# Blood plasma proteome of adult patients with sepsis [1-158 of 316]

Blood plasma was collected from adult intensive-care patients with sepsis in a prospective multicenter cohort, including cases of bacterial sepsis and critical COVID-19. The patients had been grouped into clinical phenotypes of differing severity and organ failure using routine clinical measurements. Here all patients and sampling days are considered together, and undepleted plasma was digested and measured by data-independent acquisition mass spectrometry.

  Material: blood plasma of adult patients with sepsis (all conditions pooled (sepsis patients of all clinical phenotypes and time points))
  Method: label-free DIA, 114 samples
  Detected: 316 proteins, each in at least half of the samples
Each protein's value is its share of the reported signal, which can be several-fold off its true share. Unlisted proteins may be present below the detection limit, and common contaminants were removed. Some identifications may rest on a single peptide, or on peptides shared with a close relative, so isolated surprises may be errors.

ALB (Albumin): 280000 ppm; P0DOX5 (Immunoglobulin gamma-1 heavy chain): 93000 ppm; IGHG2 (Immunoglobulin heavy constant gamma 2): 86000 ppm; IGKC (Immunoglobulin kappa constant): 62000 ppm; SERPINA1 (Alpha-1-antitrypsin): 55000 ppm; HP (Haptoglobin): 53000 ppm; FGA (Fibrinogen alpha chain): 31000 ppm; IGLC3 (Immunoglobulin lambda constant 3): 28000 ppm; IGHA1 (Immunoglobulin heavy constant alpha 1): 27000 ppm; P0DOX7 (Immunoglobulin kappa light chain): 22000 ppm.
FGB (Fibrinogen beta chain): 20000 ppm; FGG (Fibrinogen gamma chain): 17000 ppm; SERPINA3 (Alpha-1-antichymotrypsin): 14000 ppm; APOA1 (Apolipoprotein A-I): 12000 ppm; HPX (Hemopexin): 9100 ppm; TF (Serotransferrin): 8200 ppm; C3 (Complement C3): 7800 ppm; A2M (Alpha-2-macroglobulin): 7600 ppm; IGHM (Immunoglobulin heavy constant mu): 7100 ppm; IGHG4 (Immunoglobulin heavy constant gamma 4): 6700 ppm.
VTN (Vitronectin): 6300 ppm; IGKV3-20 (Immunoglobulin kappa variable 3-20): 6200 ppm; P0DOX8 (Immunoglobulin lambda-1 light chain): 5900 ppm; IGKV3D-11 (Immunoglobulin kappa variable 3D-11): 4700 ppm; HBA1 (Hemoglobin subunit alpha): 3900 ppm; SERPING1 (Plasma protease C1 inhibitor): 3500 ppm; GC (Vitamin D-binding protein): 3300 ppm; HBB (Hemoglobin subunit beta): 3300 ppm; ITIH4 (Inter-alpha-trypsin inhibitor heavy chain H4): 3300 ppm; SAA1 (Serum amyloid A-1 protein): 3000 ppm.
CRP (C-reactive protein): 2500 ppm; C4B (Complement C4-B): 2400 ppm; IGHV3-15 (Immunoglobulin heavy variable 3-15): 2300 ppm; SAA2 (Serum amyloid A-2 protein): 2300 ppm; KNG1 (Kininogen-1): 2200 ppm; A1BG (Alpha-1B-glycoprotein): 2200 ppm; APOB (Apolipoprotein B-100): 1700 ppm; APOE (Apolipoprotein E): 1600 ppm; ORM1 (Alpha-1-acid glycoprotein 1): 1600 ppm; CP (Ceruloplasmin): 1400 ppm.
TTR (Transthyretin): 1300 ppm; CFB (Complement factor B): 1300 ppm; APOA2 (Apolipoprotein A-II): 1300 ppm; LRG1 (Leucine-rich alpha-2-glycoprotein): 1200 ppm; ORM2 (Alpha-1-acid glycoprotein 2): 1200 ppm; IGKV4-1 (Immunoglobulin kappa variable 4-1): 1200 ppm; IGHV3-74 (Immunoglobulin heavy variable 3-74): 1200 ppm; SAA4 (Serum amyloid A-4 protein): 1100 ppm; FN1 (Fibronectin): 1100 ppm; SERPINC1 (Antithrombin-III): 1100 ppm.
C1QC (Complement C1q subcomponent subunit C): 1100 ppm; LCP1 (Plastin-2): 1000 ppm; ITIH2 (Inter-alpha-trypsin inhibitor heavy chain H2): 1000 ppm; CLU (Clusterin): 1000 ppm; C9 (Complement component C9): 1000 ppm; SERPIND1 (Heparin cofactor 2): 960 ppm; IGHG3 (Immunoglobulin heavy constant gamma 3): 960 ppm; C1QB (Complement C1q subcomponent subunit B): 950 ppm; AHSG (Alpha-2-HS-glycoprotein): 930 ppm; IGKV3D-20 (Immunoglobulin kappa variable 3D-20): 910 ppm.
CFH (Complement factor H): 900 ppm; APCS (Serum amyloid P-component): 890 ppm; AGT (Angiotensinogen): 870 ppm; ITIH1 (Inter-alpha-trypsin inhibitor heavy chain H1): 860 ppm; JCHAIN (Immunoglobulin J chain): 860 ppm; PLG (Plasminogen): 840 ppm; IGHV6-1 (Immunoglobulin heavy variable 6-1): 780 ppm; AMBP (Protein AMBP): 700 ppm; IGKV2-28 (Immunoglobulin kappa variable 2-28): 690 ppm; IGLV7-43 (Immunoglobulin lambda variable 7-43): 690 ppm.
P0DOX2 (Immunoglobulin alpha-2 heavy chain): 650 ppm; C1S (Complement C1s subcomponent): 640 ppm; C5 (Complement C5): 630 ppm; APOC3 (Apolipoprotein C-III): 580 ppm; APOM (Apolipoprotein M): 580 ppm; IGKV1-39 (Immunoglobulin kappa variable 1-39): 580 ppm; IGKV1D-33 (Immunoglobulin kappa variable 1D-33): 550 ppm; P0DOX6 (Immunoglobulin mu heavy chain): 540 ppm; APOD (Apolipoprotein D): 530 ppm; PROS1 (Vitamin K-dependent protein S): 520 ppm.
F2 (Prothrombin): 520 ppm; IGHV4-39 (Immunoglobulin heavy variable 4-39): 510 ppm; IGHV3-7 (Immunoglobulin heavy variable 3-7): 510 ppm; C4BPA (C4b-binding protein alpha chain): 500 ppm; CD5L (CD5 antigen-like): 480 ppm; SERPINF1 (Pigment epithelium-derived factor): 470 ppm; IGLV1-47 (Immunoglobulin lambda variable 1-47): 460 ppm; APOC1 (Apolipoprotein C-I): 460 ppm; AFM (Afamin): 450 ppm; SERPINF2 (Alpha-2-antiplasmin): 440 ppm.
PON1 (Serum paraoxonase/arylesterase 1): 430 ppm; IGHV3-49 (Immunoglobulin heavy variable 3-49): 420 ppm; HRG (Histidine-rich glycoprotein): 410 ppm; C1QA (Complement C1q subcomponent subunit A): 400 ppm; CPN2 (Carboxypeptidase N subunit 2): 390 ppm; SERPINA6 (Corticosteroid-binding globulin): 370 ppm; ITIH3 (Inter-alpha-trypsin inhibitor heavy chain H3): 360 ppm; IGKV1-8 (Immunoglobulin kappa variable 1-8): 350 ppm; ACTB (Actin, cytoplasmic 1): 350 ppm; IGKV3D-15 (Immunoglobulin kappa variable 3D-15): 350 ppm.
CFI (Complement factor I): 350 ppm; IGLV8-61 (Immunoglobulin lambda variable 8-61): 330 ppm; C6 (Complement component C6): 330 ppm; APOA4 (Apolipoprotein A-IV): 320 ppm; IGLV3-21 (Immunoglobulin lambda variable 3-21): 310 ppm; HSPA1A (Heat shock 70 kDa protein 1A): 310 ppm; IGLV3-27 (Immunoglobulin lambda variable 3-27): 300 ppm; LBP (Lipopolysaccharide-binding protein): 290 ppm; RBP4 (Retinol-binding protein 4): 270 ppm; C8G (Complement component C8 gamma chain): 270 ppm.
GSN (Gelsolin): 270 ppm; C7 (Complement component C7): 250 ppm; APOC2 (Apolipoprotein C-II): 250 ppm; F12 (Coagulation factor XII): 250 ppm; AZGP1 (Zinc-alpha-2-glycoprotein): 240 ppm; IGLV2-8 (Immunoglobulin lambda variable 2-8): 240 ppm; KLKB1 (Plasma kallikrein): 230 ppm; HBD (Hemoglobin subunit delta): 220 ppm; CPN1 (Carboxypeptidase N catalytic chain): 210 ppm; C4A (Complement C4-A): 210 ppm.
C2 (Complement C2): 200 ppm; IGLV1-51 (Immunoglobulin lambda variable 1-51): 200 ppm; IGLV1-40 (Immunoglobulin lambda variable 1-40): 200 ppm; LUM (Lumican): 200 ppm; C8A (Complement component C8 alpha chain): 190 ppm; IGLV2-14 (Immunoglobulin lambda variable 2-14): 190 ppm; IGHV2-26 (Immunoglobulin heavy variable 2-26): 190 ppm; FCN3 (Ficolin-3): 180 ppm; C1R (Complement C1r subcomponent): 180 ppm; H1-4 (Histone H1.4): 170 ppm.
LGALS3BP (Galectin-3-binding protein): 170 ppm; IGKV1-17 (Immunoglobulin kappa variable 1-17): 160 ppm; SERPINA7 (Thyroxine-binding globulin): 150 ppm; VWF (von Willebrand factor): 150 ppm; F10 (Coagulation factor X): 150 ppm; C18orf63 (Uncharacterized protein C18orf63): 150 ppm; CPB2 (Carboxypeptidase B2): 150 ppm; CFHR1 (Complement factor H-related protein 1): 150 ppm; P0DOX3 (Immunoglobulin delta heavy chain): 140 ppm; APOL1 (Apolipoprotein L1): 140 ppm.
IGHV5-51 (Immunoglobulin heavy variable 5-51): 140 ppm; HPR (Haptoglobin-related protein): 140 ppm; IGKV2-24 (Immunoglobulin kappa variable 2-24): 130 ppm; IGLV4-69 (Immunoglobulin lambda variable 4-69): 130 ppm; SERPINA4 (Kallistatin): 130 ppm; C8B (Complement component C8 beta chain): 120 ppm; F9 (Coagulation factor IX): 120 ppm; ADH1C (Alcohol dehydrogenase 1C): 120 ppm; FBLN1 (Fibulin-1): 120 ppm; IGFALS (Insulin-like growth factor-binding protein complex acid labile subunit): 120 ppm.
IGHV3-23 (Immunoglobulin heavy variable 3-23): 110 ppm; IGKV1D-8 (Immunoglobulin kappa variable 1D-8): 110 ppm; APOH (Beta-2-glycoprotein 1): 110 ppm; PGLYRP2 (N-acetylmuramoyl-L-alanine amidase): 110 ppm; IGLV2-18 (Immunoglobulin lambda variable 2-18): 100 ppm; MASP2 (Mannan-binding lectin serine protease 2): 100 ppm; IGKV2-30 (Immunoglobulin kappa variable 2-30): 99 ppm; IGKV1-5 (Immunoglobulin kappa variable 1-5): 99 ppm.

Albumin, immunoglobulins, alpha-1-antitrypsin, haptoglobin and fibrinogen lead the list, as expected for whole plasma without depletion. Acute-phase reactants such as serum amyloid A-1 and A-2 and C-reactive protein rank unusually high for plasma, consistent with systemic inflammation in sepsis. Hemoglobin subunits are present at low levels and may partly reflect hemolysis during sampling.